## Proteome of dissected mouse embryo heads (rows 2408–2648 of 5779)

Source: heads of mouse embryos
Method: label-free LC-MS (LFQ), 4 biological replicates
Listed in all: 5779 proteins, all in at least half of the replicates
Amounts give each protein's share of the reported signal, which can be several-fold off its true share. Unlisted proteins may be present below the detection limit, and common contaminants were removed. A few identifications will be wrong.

Cpd: 32 ppm; Dnajc10: 32 ppm; Msi2: 32 ppm; Gng2: 32 ppm; Strn4: 32 ppm; Trmt1: 32 ppm; Pias4: 32 ppm; Inppl1: 32 ppm; Ctc1: 32 ppm.
Akr1b10: 32 ppm; Riok1: 32 ppm; H2bu2/H2bc26/H2bc21: 32 ppm; Trim24: 32 ppm; Ldb1: 32 ppm; Pcyox1: 32 ppm; Ralb: 32 ppm; Wasl: 32 ppm; Zc3hav1l: 32 ppm.
Arid1b: 32 ppm; Mccc2: 32 ppm; Cpt2: 31 ppm; Racgap1: 31 ppm; Haus5: 31 ppm; Rer1: 31 ppm; Ptgis: 31 ppm; Nol8: 31 ppm; Kgd4: 31 ppm.
Kif13b: 31 ppm; Nln: 31 ppm; Lsm12: 31 ppm; Ndc1: 31 ppm; Epb41l5: 31 ppm; Mrpl22: 31 ppm; Ppie: 31 ppm; Ppan: 31 ppm; Abr: 31 ppm.
Ephb3: 31 ppm; Scyl2: 31 ppm; Ppil2: 31 ppm; Lin28b: 31 ppm; Irf2bp2: 31 ppm; Sh3glb1: 31 ppm; Sec61g: 31 ppm; Nrf1: 31 ppm; Cdc40: 31 ppm.
Nelfa: 31 ppm; Dnajc3: 31 ppm; Git1: 31 ppm; Polr1d: 31 ppm; Mrps23: 31 ppm; Unc119b: 31 ppm; Pik3r4: 31 ppm; Hmgcl: 31 ppm; Mrpl43: 31 ppm.
Tgm2: 31 ppm; Ndrg3: 31 ppm; Lzic: 31 ppm; Ccdc86: 31 ppm; Nol7: 31 ppm; Sugp1: 31 ppm; Nt5c3b: 31 ppm; Cnpy4: 31 ppm; Hmgn2: 31 ppm.
Ptpn2: 31 ppm; Sec62: 31 ppm; Lpp: 31 ppm; Crocc: 31 ppm; Pelo: 31 ppm; Abi1: 31 ppm; Lancl1: 31 ppm; Mtx1: 31 ppm; Ints2: 31 ppm.
Tmem165: 31 ppm; Tbl2: 31 ppm; Mrpl46: 31 ppm; Cdkn1c: 30 ppm, detected in 3 of 4; Gfus: 30 ppm; Nsa2: 30 ppm; Znf512: 30 ppm; Urb2: 30 ppm; Rbbp6: 30 ppm.
Lztfl1: 30 ppm; Slirp: 30 ppm; Znf280c: 30 ppm; Gns: 30 ppm; Gnl3l: 30 ppm; Tmed4: 30 ppm; Mrc2: 30 ppm; Mmut: 30 ppm; Ube2r2: 30 ppm.
Srp9: 30 ppm, detected in 3 of 4; Eea1: 30 ppm; Cemip2: 30 ppm; Mlh1: 30 ppm; Vps35l: 30 ppm; Armc8: 30 ppm; Abcb7: 30 ppm; Ndufs5: 30 ppm; Arhgap17: 30 ppm.
Polr3b: 30 ppm; Glul: 30 ppm; Txnl4a: 30 ppm; Mydgf: 30 ppm; Prkar2b: 30 ppm; Gtf3c2: 30 ppm; Dhcr7: 30 ppm; Nelfb: 30 ppm; LRWD1: 30 ppm.
Cpsf4: 30 ppm; Cenpe: 29 ppm; Med23: 29 ppm; Podxl: 29 ppm; Ubl5: 29 ppm; Dars2: 29 ppm; Uck2: 29 ppm; Dlk1: 29 ppm, detected in 3 of 4; Ppfia1: 29 ppm.
Adi1: 29 ppm; Dock1: 29 ppm; Mrpl19: 29 ppm; Mrps34: 29 ppm; Septin6: 29 ppm; Rdh11: 29 ppm; Wbp2: 29 ppm; Ufc1: 29 ppm; Pgm2: 29 ppm.
Nav1: 29 ppm; Anxa7: 29 ppm; Jmjd6: 29 ppm; Irf2bp1: 29 ppm; Serpina3k: 29 ppm, detected in 3 of 4; Dnaaf10: 29 ppm; Prkdc: 29 ppm; Gm45927: 29 ppm; Crlf3: 29 ppm.
Gale: 29 ppm; Kti12: 29 ppm; Ccdc93: 29 ppm; Bub1b: 29 ppm; Sfswap: 29 ppm; Phc2: 29 ppm; Limd2: 29 ppm; Atad1: 29 ppm; Rbm34: 29 ppm.
Ndufa7: 29 ppm; Fam114a2: 29 ppm; Exosc3: 29 ppm; Acbd3: 29 ppm; Qser1: 29 ppm; Nxt1: 29 ppm; Mrpl9: 29 ppm; Stag1: 29 ppm; Zcchc8: 29 ppm.
Ermp1: 29 ppm; Swi5: 28 ppm; Ints12: 28 ppm; Golph3: 28 ppm; Dera: 28 ppm; Fanci: 28 ppm; Hacd3: 28 ppm; Morc2a: 28 ppm; Ppa2: 28 ppm.
Cbfb: 28 ppm; Plcb3: 28 ppm; Spin1: 28 ppm; Tut1: 28 ppm; Hmgn1: 28 ppm; Ncdn: 28 ppm; Topbp1: 28 ppm; N4bp2: 28 ppm; Gipc1: 28 ppm.
Krt7: 28 ppm; Sap130: 28 ppm; Sort1: 28 ppm; Cog3: 28 ppm; Atp1b1: 28 ppm; Strn: 28 ppm; Hbbt1: 28 ppm, detected in 3 of 4; Mdp1: 28 ppm; Gpc3: 28 ppm.
Pck2: 28 ppm; Prpf38b: 28 ppm; Ttf2: 28 ppm; Cth: 28 ppm; Cstb: 28 ppm; Dus3l: 28 ppm; Tmem43: 28 ppm; Mob1a: 28 ppm; Slc39a10: 28 ppm.
Mccc1: 28 ppm; Epb41l3: 28 ppm; Pus10: 28 ppm; Tor1aip1: 28 ppm; Trmt1l: 28 ppm; Acyp1: 28 ppm; Cryzl1: 28 ppm; Setdb1: 27 ppm; Jpt1: 27 ppm.
Eif1ad: 27 ppm; Baz1a: 27 ppm; Ahsa2: 27 ppm; Hmmr: 27 ppm; Cbx2: 27 ppm; Hgh1: 27 ppm; Dlgap5: 27 ppm; Tspan6: 27 ppm; Ccdc6: 27 ppm.
Supv3l1: 27 ppm; Znf22: 27 ppm; Kdm2a: 27 ppm; Camk2g: 27 ppm; Mprip: 27 ppm; Ubl7: 27 ppm; Dctn3: 27 ppm; Appl1: 27 ppm; Aars2: 27 ppm.
Txndc9: 27 ppm; Mycbp: 27 ppm; Rab21: 27 ppm; Babam2: 27 ppm; Mrpl2: 27 ppm; Spryd4: 27 ppm; Apmap: 27 ppm; Xrn1: 27 ppm; Tk1: 27 ppm.
Zmpste24: 27 ppm; Epm2aip1: 27 ppm; Gpsm1: 27 ppm; Tmco1: 27 ppm; Map3k4: 27 ppm; Ndufb9: 27 ppm; Qtrt2: 27 ppm; Acadm: 27 ppm; Eif2d: 27 ppm.
Stk4: 27 ppm; Mvd: 27 ppm; Acy1: 27 ppm; Ranbp9: 27 ppm; Setd3: 27 ppm; Trappc3: 27 ppm; Skt: 27 ppm.